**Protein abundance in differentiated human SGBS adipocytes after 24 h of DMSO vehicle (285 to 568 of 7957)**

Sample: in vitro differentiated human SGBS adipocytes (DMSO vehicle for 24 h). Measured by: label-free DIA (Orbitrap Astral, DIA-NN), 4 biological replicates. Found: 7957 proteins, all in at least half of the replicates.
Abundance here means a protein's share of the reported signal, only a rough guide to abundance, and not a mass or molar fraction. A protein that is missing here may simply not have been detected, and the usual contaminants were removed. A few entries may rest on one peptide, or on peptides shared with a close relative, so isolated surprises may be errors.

AK3 (GTP:AMP phosphotransferase AK3, mitochondrial) [Q9UIJ7]: 0.058%; CBR1 (Carbonyl reductase [NADPH] 1) [P16152]: 0.058%; LPCAT3 (Lysophospholipid acyltransferase 5) [Q6P1A2]: 0.058%; RPL31 (Large ribosomal subunit protein eL31) [P62899]: 0.058%; PSMA4 (Proteasome subunit alpha type-4) [P25789]: 0.058%; RPL5 (Large ribosomal subunit protein uL18) [P46777]: 0.058%; ACAT2 (Acetyl-CoA acetyltransferase, cytosolic) [Q9BWD1]: 0.058%; RPS25 (Small ribosomal subunit protein eS25) [P62851]: 0.058%; PRKACB (cAMP-dependent protein kinase catalytic subunit beta) [P22694]: 0.057%; RNH1 (Ribonuclease inhibitor) [P13489]: 0.056%; RPL7A (Large ribosomal subunit protein eL8) [P62424]: 0.056%; RPL27 (Large ribosomal subunit protein eL27) [P61353]: 0.056%; RPS8 (Small ribosomal subunit protein eS8) [P62241]: 0.056%; GPAM (Glycerol-3-phosphate acyltransferase 1, mitochondrial) [Q9HCL2]: 0.056%; RPS3 (Small ribosomal subunit protein uS3) [P23396]: 0.056%; DHCR7 (7-dehydrocholesterol reductase) [Q9UBM7]: 0.055%.
ACAT1 (Acetyl-CoA acetyltransferase, mitochondrial) [P24752]: 0.055%; TMED10 (Transmembrane emp24 domain-containing protein 10) [P49755]: 0.054%; ATP5MF (ATP synthase F(0) complex subunit f, mitochondrial) [P56134]: 0.054%; AIFM1 (Apoptosis-inducing factor 1, mitochondrial) [O95831]: 0.054%; GSTM4 (Glutathione S-transferase Mu 4) [Q03013]: 0.054%; RAB5C (Ras-related protein Rab-5C) [P51148]: 0.053%; RPS4X (Small ribosomal subunit protein eS4, X isoform) [P62701]: 0.053%; CSRP1 (Cysteine and glycine-rich protein 1) [P21291]: 0.053%; EHHADH (Peroxisomal bifunctional enzyme) [Q08426]: 0.053%; RPL6 (Large ribosomal subunit protein eL6) [Q02878]: 0.053%; UBE2L3 (Ubiquitin-conjugating enzyme E2 L3) [P68036]: 0.053%; PPP2R1A (Serine/threonine-protein phosphatase 2A 65 kDa regulatory subunit A alpha isoform) [P30153]: 0.052%; SPTAN1 (Spectrin alpha chain, non-erythrocytic 1) [Q13813]: 0.052%; RHOA (Transforming protein RhoA) [P61586]: 0.052%; COG2 (Conserved oligomeric Golgi complex subunit 2) [Q14746]: 0.052%; RPL24 (Large ribosomal subunit protein eL24) [P83731]: 0.052%.
CCT2 (T-complex protein 1 subunit beta) [P78371]: 0.051%; GRHPR (Glyoxylate reductase/hydroxypyruvate reductase) [Q9UBQ7]: 0.051%; RPL3 (Large ribosomal subunit protein uL3) [P39023]: 0.051%; IDH2 (Isocitrate dehydrogenase [NADP], mitochondrial) [P48735]: 0.051%; ACAA1 (3-ketoacyl-CoA thiolase, peroxisomal) [P09110]: 0.051%; ERP29 (Endoplasmic reticulum resident protein 29) [P30040]: 0.051%; FH (Fumarate hydratase, mitochondrial) [P07954]: 0.051%; ARF5 (ADP-ribosylation factor 5) [P84085]: 0.051%; ARF1 (ADP-ribosylation factor 1) [P84077]: 0.051%; RAP1A (Ras-related protein Rap-1A) [P62834]: 0.051%; RPL10A (Large ribosomal subunit protein uL1) [P62906]: 0.051%; EIF5A (Eukaryotic translation initiation factor 5A-1) [P63241]: 0.05%; TUBB2A (Tubulin beta-2A chain) [Q13885]: 0.05%; ACY1 (Aminoacylase-1) [Q03154]: 0.05%; PFKP (ATP-dependent 6-phosphofructokinase, platelet type) [Q01813]: 0.05%; NIT2 (Omega-amidase NIT2) [Q9NQR4]: 0.05%.
ACADS (Short-chain specific acyl-CoA dehydrogenase, mitochondrial) [P16219]: 0.05%; NDUFAF7 (Protein arginine methyltransferase NDUFAF7, mitochondrial) [Q7L592]: 0.05%; USP14 (Ubiquitin carboxyl-terminal hydrolase 14) [P54578]: 0.05%; ATP5PB (ATP synthase peripheral stalk subunit b, mitochondrial) [P24539]: 0.049%; ARL6IP1 (ADP-ribosylation factor-like protein 6-interacting protein 1) [Q15041]: 0.049%; RPL7 (Large ribosomal subunit protein uL30) [P18124]: 0.049%; CCT7 (T-complex protein 1 subunit eta) [Q99832]: 0.049%; STAT1 (Signal transducer and activator of transcription 1-alpha/beta) [P42224]: 0.049%; TPM2 (Tropomyosin beta chain) [P07951]: 0.049%; GNPDA1 (Glucosamine-6-phosphate deaminase 1) [P46926]: 0.049%; PDXK (Pyridoxal kinase) [O00764]: 0.048%; GNS (N-acetylglucosamine-6-sulfatase) [P15586]: 0.048%; CPT2 (Carnitine O-palmitoyltransferase 2, mitochondrial) [P23786]: 0.047%; CCT3 (T-complex protein 1 subunit gamma) [P49368]: 0.047%; UBA1 (Ubiquitin-like modifier-activating enzyme 1) [P22314]: 0.047%; SNX11 (Sorting nexin-11) [Q9Y5W9]: 0.047%.
TXNDC5 (Thioredoxin domain-containing protein 5) [Q8NBS9]: 0.047%; CAMK2D (Calcium/calmodulin-dependent protein kinase type II subunit delta) [Q13557]: 0.047%; GSTK1 (Glutathione S-transferase kappa 1) [Q9Y2Q3]: 0.047%; ATP5MG (ATP synthase F(0) complex subunit g, mitochondrial) [O75964]: 0.047%; NID1 (Nidogen-1) [P14543]: 0.046%; PPIF (Peptidyl-prolyl cis-trans isomerase F, mitochondrial) [P30405]: 0.046%; SEPTIN11 (Septin-11) [Q9NVA2]: 0.046%; RAB7A (Ras-related protein Rab-7a) [P51149]: 0.046%; SEPTIN2 (Septin-2) [Q15019]: 0.046%; THY1 (Thy-1 membrane glycoprotein) [P04216]: 0.046%; EPB41L3 (Band 4.1-like protein 3) [Q9Y2J2]: 0.046%; HSPA1A/HSPA1B (Heat shock 70 kDa protein 1A) [P0DMV8]: 0.046%; ALDH2 (Aldehyde dehydrogenase, mitochondrial) [P05091]: 0.046%; S100A4 (Protein S100-A4) [P26447]: 0.046%; ANKFY1 (Rabankyrin-5) [Q9P2R3]: 0.046%; RACK1 (Small ribosomal subunit protein RACK1) [P63244]: 0.045%.
SND1 (Staphylococcal nuclease domain-containing protein 1) [Q7KZF4]: 0.045%; GMPR2 (GMP reductase 2) [Q9P2T1]: 0.045%; DDOST (Dolichyl-diphosphooligosaccharide--protein glycosyltransferase 48 kDa subunit) [P39656]: 0.045%; CCT4 (T-complex protein 1 subunit delta) [P50991]: 0.045%; ASAH1 (Acid ceramidase) [Q13510]: 0.045%; RAP1B (Ras-related protein Rap-1b) [P61224]: 0.045%; AK1 (Adenylate kinase isoenzyme 1) [P00568]: 0.045%; RPL30 (Large ribosomal subunit protein eL30) [P62888]: 0.045%; PYGL (Glycogen phosphorylase, liver form) [P06737]: 0.045%; RPS14 (Small ribosomal subunit protein uS11) [P62263]: 0.045%; TLN1 (Talin-1) [Q9Y490]: 0.044%; RPS9 (Small ribosomal subunit protein uS4) [P46781]: 0.044%; RPSA (Small ribosomal subunit protein uS2) [P08865]: 0.044%; ITGB1 (Integrin beta-1) [P05556]: 0.044%; RPP14 (Ribonuclease P protein subunit p14) [O95059]: 0.044%; H1-2 (Histone H1.2) [P16403]: 0.044%.
NUMA1 (Nuclear mitotic apparatus protein 1) [Q14980]: 0.044%; SEC22B (Vesicle-trafficking protein SEC22b) [O75396]: 0.043%; SYNCRIP (Heterogeneous nuclear ribonucleoprotein Q) [O60506]: 0.043%; CCT8 (T-complex protein 1 subunit theta) [P50990]: 0.043%; IDE (Insulin-degrading enzyme) [P14735]: 0.043%; HSPA4 (Heat shock 70 kDa protein 4) [P34932]: 0.043%; CTSB (Cathepsin B) [P07858]: 0.043%; WDR1 (WD repeat-containing protein 1) [O75083]: 0.042%; GATD3 (Glutamine amidotransferase-like class 1 domain-containing protein 3, mitochondrial) [P0DPI2]: 0.042%; CKAP4 (Cytoskeleton-associated protein 4) [Q07065]: 0.042%; GSTT1 (Glutathione S-transferase theta-1) [P30711]: 0.042%; LAMB1 (Laminin subunit beta-1) [P07942]: 0.042%; NQO1 (NAD(P)H dehydrogenase [quinone] 1) [P15559]: 0.042%; SHMT2 (Serine hydroxymethyltransferase, mitochondrial) [P34897]: 0.042%; OGDH (2-oxoglutarate dehydrogenase complex component E1) [Q02218]: 0.042%; SCP2 (Sterol carrier protein 2) [P22307]: 0.042%.
MYO1C (Unconventional myosin-Ic) [O00159]: 0.042%; H1-5 (Histone H1.5) [P16401]: 0.042%; NACA (Nascent polypeptide-associated complex subunit alpha, muscle-specific form) [E9PAV3]: 0.042%; ACTA1 (Actin, alpha skeletal muscle) [P68133]: 0.042%; RPL8 (Large ribosomal subunit protein uL2) [P62917]: 0.041%; CAPZA1 (F-actin-capping protein subunit alpha-1) [P52907]: 0.041%; PMPCA (Mitochondrial-processing peptidase subunit alpha) [Q10713]: 0.041%; LAMP2 (Lysosome-associated membrane glycoprotein 2) [P13473]: 0.041%; GLUL (Glutamine synthetase) [P15104]: 0.041%; DHCR24 (Delta(24)-sterol reductase) [Q15392]: 0.041%; RAB1B (Ras-related protein Rab-1B) [Q9H0U4]: 0.041%; SCARB2 (Lysosome membrane protein 2) [Q14108]: 0.041%; P4HA1 (Prolyl 4-hydroxylase subunit alpha-1) [P13674]: 0.041%; RPL11 (Large ribosomal subunit protein uL5) [P62913]: 0.041%; ETFDH (Electron transfer flavoprotein-ubiquinone oxidoreductase, mitochondrial) [Q16134]: 0.041%; RPN2 (Dolichyl-diphosphooligosaccharide--protein glycosyltransferase subunit 2) [P04844]: 0.041%.
UGDH (UDP-glucose 6-dehydrogenase) [O60701]: 0.04%; RPS24 (Small ribosomal subunit protein eS24) [P62847]: 0.04%; RPS12 (Small ribosomal subunit protein eS12) [P25398]: 0.04%; RAN (GTP-binding nuclear protein Ran) [P62826]: 0.04%; RAB8A (Ras-related protein Rab-8A) [P61006]: 0.04%; CCT5 (T-complex protein 1 subunit epsilon) [P48643]: 0.04%; HDGFL2 (Hepatoma-derived growth factor-related protein 2) [Q7Z4V5]: 0.04%; PPP2CB (Serine/threonine-protein phosphatase 2A catalytic subunit beta isoform) [P62714]: 0.04%; SHMT1 (Serine hydroxymethyltransferase, cytosolic) [P34896]: 0.04%; PSMB1 (Proteasome subunit beta type-1) [P20618]: 0.04%; CRYAB (Alpha-crystallin B chain) [P02511]: 0.04%; SPTBN1 (Spectrin beta chain, non-erythrocytic 1) [Q01082]: 0.039%; RPS7 (Small ribosomal subunit protein eS7) [P62081]: 0.039%; PABPC4 (Polyadenylate-binding protein 4) [Q13310]: 0.039%; ALDH3A2 (Aldehyde dehydrogenase family 3 member A2) [P51648]: 0.039%; LASP1 (LIM and SH3 domain protein 1) [Q14847]: 0.039%.
PEMT (Phosphatidylethanolamine N-methyltransferase) [Q9UBM1]: 0.039%; MYL9 (Myosin regulatory light polypeptide 9) [P24844]: 0.039%; ACO1 (Cytoplasmic aconitate hydratase) [P21399]: 0.038%; VCL (Vinculin) [P18206]: 0.038%; ACOX1 (Peroxisomal acyl-coenzyme A oxidase 1) [Q15067]: 0.038%; PSMA7 (Proteasome subunit alpha type-7) [O14818]: 0.038%; ARPC4 (Actin-related protein 2/3 complex subunit 4) [P59998]: 0.038%; SSR4 (Translocon-associated protein subunit delta) [P51571]: 0.038%; CAPN1 (Calpain-1 catalytic subunit) [P07384]: 0.038%; WARS1 (Tryptophan--tRNA ligase, cytoplasmic) [P23381]: 0.038%; ATP5F1E/ATP5F1EP2 (ATP synthase F(1) complex subunit epsilon, mitochondrial) [P56381]: 0.038%; MAP4 (Microtubule-associated protein 4) [P27816]: 0.038%; NAMPT (Nicotinamide phosphoribosyltransferase) [P43490]: 0.038%; NUP93 (Nuclear pore complex protein Nup93) [Q8N1F7]: 0.037%; NNMT (Nicotinamide N-methyltransferase) [P40261]: 0.037%; PCBP1 (Poly(rC)-binding protein 1) [Q15365]: 0.037%.
NPM1 (Nucleophosmin) [P06748]: 0.037%; RPL26 (Large ribosomal subunit protein uL24) [P61254]: 0.037%; PRKAR1A (cAMP-dependent protein kinase type I-alpha regulatory subunit) [P10644]: 0.037%; HNRNPA1 (Heterogeneous nuclear ribonucleoprotein A1) [P09651]: 0.037%; TMEM33 (Transmembrane protein 33) [P57088]: 0.037%; LAMP1 (Lysosome-associated membrane glycoprotein 1) [P11279]: 0.037%; CAVIN3 (Caveolae-associated protein 3) [Q969G5]: 0.037%; LSS (Lanosterol synthase) [P48449]: 0.037%; DNAJC7 (DnaJ homolog subfamily C member 7) [Q99615]: 0.037%; YWHAQ (14-3-3 protein theta) [P27348]: 0.037%; NDUFA8 (NADH dehydrogenase [ubiquinone] 1 alpha subcomplex subunit 8) [P51970]: 0.037%; KANK1 (KN motif and ankyrin repeat domain-containing protein 1) [Q14678]: 0.037%; GSN (Gelsolin) [P06396]: 0.036%; ASPH (Aspartyl/asparaginyl beta-hydroxylase) [Q12797]: 0.036%; PSMB3 (Proteasome subunit beta type-3) [P49720]: 0.036%; RPL22 (Large ribosomal subunit protein eL22) [P35268]: 0.036%.
RPL19 (Large ribosomal subunit protein eL19) [P84098]: 0.036%; TWF2 (Twinfilin-2) [Q6IBS0]: 0.036%; RAB2A (Ras-related protein Rab-2A) [P61019]: 0.036%; COL3A1 (Collagen alpha-1(III) chain) [P02461]: 0.036%; ST13 (Hsc70-interacting protein) [P50502]: 0.036%; MCAM (Cell surface glycoprotein MUC18) [P43121]: 0.036%; CLIC4 (Chloride intracellular channel protein 4) [Q9Y696]: 0.036%; NDUFB10 (NADH dehydrogenase [ubiquinone] 1 beta subcomplex subunit 10) [O96000]: 0.036%; CAPZB (F-actin-capping protein subunit beta) [P47756]: 0.036%; RPL23A (Large ribosomal subunit protein uL23) [P62750]: 0.036%; CCT6A (T-complex protein 1 subunit zeta) [P40227]: 0.036%; BLVRA (Biliverdin reductase A) [P53004]: 0.036%; MYLK (Myosin light chain kinase, smooth muscle) [Q15746]: 0.036%; YARS1 (Tyrosine--tRNA ligase, cytoplasmic) [P54577]: 0.035%; ACTR3 (Actin-related protein 3) [P61158]: 0.035%; IDI1 (Isopentenyl-diphosphate Delta-isomerase 1) [Q13907]: 0.035%.
ACACA (Acetyl-CoA carboxylase 1) [Q13085]: 0.035%; NNT (NAD(P) transhydrogenase, mitochondrial) [Q13423]: 0.035%; MTARC2 (Mitochondrial amidoxime reducing component 2) [Q969Z3]: 0.035%; RPL15 (Large ribosomal subunit protein eL15) [P61313]: 0.034%; SUCLG2 (Succinate--CoA ligase [GDP-forming] subunit beta, mitochondrial) [Q96I99]: 0.034%; GSS (Glutathione synthetase) [P48637]: 0.034%; PSMB4 (Proteasome subunit beta type-4) [P28070]: 0.034%; VPS51 (Vacuolar protein sorting-associated protein 51 homolog) [Q9UID3]: 0.034%; PDAP1 (28 kDa heat- and acid-stable phosphoprotein) [Q13442]: 0.034%; CORO1C (Coronin-1C) [Q9ULV4]: 0.034%; MYO1B (Unconventional myosin-Ib) [O43795]: 0.034%; RPL21 (Large ribosomal subunit protein eL21) [P46778]: 0.034%; WWC3 (Protein WWC3) [Q9ULE0]: 0.034%; SDHA (Succinate dehydrogenase [ubiquinone] flavoprotein subunit, mitochondrial) [P31040]: 0.034%; CDC42 (Cell division control protein 42 homolog) [P60953]: 0.034%; RPS28 (Small ribosomal subunit protein eS28) [P62857]: 0.034%.
LMAN1 (Protein ERGIC-53) [P49257]: 0.034%; MMAB (Corrinoid adenosyltransferase MMAB) [Q96EY8]: 0.033%; TAGLN2 (Transgelin-2) [P37802]: 0.033%; ALDH7A1 (Alpha-aminoadipic semialdehyde dehydrogenase) [P49419]: 0.033%; ALDH5A1 (Succinate-semialdehyde dehydrogenase, mitochondrial) [P51649]: 0.033%; RPL9 (Large ribosomal subunit protein uL6) [P32969]: 0.033%; RAB11B (Ras-related protein Rab-11B) [Q15907]: 0.033%; MPC1 (Mitochondrial pyruvate carrier 1) [Q9Y5U8]: 0.033%; RPS19 (Small ribosomal subunit protein eS19) [P39019]: 0.033%; STIP1 (Stress-induced-phosphoprotein 1) [P31948]: 0.033%; NARS1 (Asparagine--tRNA ligase, cytoplasmic) [O43776]: 0.033%; PECR (Peroxisomal trans-2-enoyl-CoA reductase) [Q9BY49]: 0.033%; MME (Neprilysin) [P08473]: 0.032%; SARS1 (Serine--tRNA ligase, cytoplasmic) [P49591]: 0.032%; SLC25A20 (Mitochondrial carnitine/acylcarnitine carrier protein) [O43772]: 0.032%; STRAP (Serine-threonine kinase receptor-associated protein) [Q9Y3F4]: 0.032%.
CSNK1A1 (Casein kinase I isoform alpha) [P48729]: 0.032%; PDK1 ([Pyruvate dehydrogenase (acetyl-transferring)] kinase isozyme 1, mitochondrial) [Q15118]: 0.032%; UBXN6 (UBX domain-containing protein 6) [Q9BZV1]: 0.032%; NDUFA9 (NADH dehydrogenase [ubiquinone] 1 alpha subcomplex subunit 9, mitochondrial) [Q16795]: 0.032%; SIPA1 (Signal-induced proliferation-associated protein 1) [Q96FS4]: 0.032%; SEPTIN9 (Septin-9) [Q9UHD8]: 0.032%; LACTB2 (Endoribonuclease LACTB2) [Q53H82]: 0.032%; PSMC5 (26S proteasome regulatory subunit 8) [P62195]: 0.032%; EIF4A3 (Eukaryotic initiation factor 4A-III) [P38919]: 0.031%; RPS11 (Small ribosomal subunit protein uS17) [P62280]: 0.031%; FAU (Ubiquitin-like FUBI-ribosomal protein eS30 fusion protein) [P62861]: 0.031%; EHD1 (EH domain-containing protein 1) [Q9H4M9]: 0.031%; MYCBP2 (E3 ubiquitin-protein ligase MYCBP2) [O75592]: 0.031%; THBS1 (Thrombospondin-1) [P07996]: 0.031%; ACTR2 (Actin-related protein 2) [P61160]: 0.031%; RAC1 (Ras-related C3 botulinum toxin substrate 1) [P63000]: 0.031%.
DDX5 (Probable ATP-dependent RNA helicase DDX5) [P17844]: 0.031%; SLC25A11 (Mitochondrial 2-oxoglutarate/malate carrier protein) [Q02978]: 0.031%; ACSL4 (Long-chain-fatty-acid--CoA ligase 4) [O60488]: 0.031%; DIABLO (Diablo IAP-binding mitochondrial protein) [Q9NR28]: 0.031%; MT-ATP6 (ATP synthase F(0) complex subunit a) [P00846]: 0.031%; ANK2 (Ankyrin-2) [Q01484]: 0.031%; RPS6 (Small ribosomal subunit protein eS6) [P62753]: 0.031%; ATP5MK (ATP synthase F(0) complex subunit k, mitochondrial) [Q96IX5]: 0.031%; RPL32 (Large ribosomal subunit protein eL32) [P62910]: 0.031%; NDUFV1 (NADH dehydrogenase [ubiquinone] flavoprotein 1, mitochondrial) [P49821]: 0.031%; DMGDH (Dimethylglycine dehydrogenase, mitochondrial) [Q9UI17]: 0.03%; KRT7 (Keratin, type II cytoskeletal 7) [P08729]: 0.03%; MYOF (Myoferlin) [Q9NZM1]: 0.03%; CRAT (Carnitine O-acetyltransferase) [P43155]: 0.03%; DDX1 (ATP-dependent RNA helicase DDX1) [Q92499]: 0.03%; PLBD2 (Putative phospholipase B-like 2) [Q8NHP8]: 0.03%.
PRKCSH (Glucosidase 2 subunit beta) [P14314]: 0.03%; UQCR10 (Cytochrome b-c1 complex subunit 9) [Q9UDW1]: 0.03%; LGALS3BP (Galectin-3-binding protein) [Q08380]: 0.03%; PAK2 (Serine/threonine-protein kinase PAK 2) [Q13177]: 0.03%; ATP5MJ (ATP synthase F(0) complex subunit j, mitochondrial) [P56378]: 0.03%; GYS1 (Glycogen [starch] synthase, muscle) [P13807]: 0.03%; AKR1C1 (Aldo-keto reductase family 1 member C1) [Q04828]: 0.03%; PRKAR2B (cAMP-dependent protein kinase type II-beta regulatory subunit) [P31323]: 0.03%; RPL36 (Large ribosomal subunit protein eL36) [Q9Y3U8]: 0.03%; IQGAP1 (Ras GTPase-activating-like protein IQGAP1) [P46940]: 0.03%; AKAP17A (A-kinase anchor protein 17A) [Q02040]: 0.03%; COL1A1 (Collagen alpha-1(I) chain) [P02452]: 0.03%; GBA1 (Lysosomal acid glucosylceramidase) [P04062]: 0.029%; ANXA11 (Annexin A11) [P50995]: 0.029%; GSTM2 (Glutathione S-transferase Mu 2) [P28161]: 0.029%; RPL35 (Large ribosomal subunit protein uL29) [P42766]: 0.029%.
PSMD2 (26S proteasome non-ATPase regulatory subunit 2) [Q13200]: 0.029%; FKBP4 (Peptidyl-prolyl cis-trans isomerase FKBP4) [Q02790]: 0.029%; FSCN1 (Fascin) [Q16658]: 0.029%; TNS1 (Tensin-1) [Q9HBL0]: 0.029%; RPL34 (Large ribosomal subunit protein eL34) [P49207]: 0.029%; SLC1A5 (Neutral amino acid transporter B(0)) [Q15758]: 0.028%; FKBP2 (Peptidyl-prolyl cis-trans isomerase FKBP2) [P26885]: 0.028%; PSMC3 (26S proteasome regulatory subunit 6A) [P17980]: 0.028%; TCP1 (T-complex protein 1 subunit alpha) [P17987]: 0.028%; TMED9 (Transmembrane emp24 domain-containing protein 9) [Q9BVK6]: 0.028%; PFKL (ATP-dependent 6-phosphofructokinase, liver type) [P17858]: 0.028%; QDPR (Dihydropteridine reductase) [P09417]: 0.028%.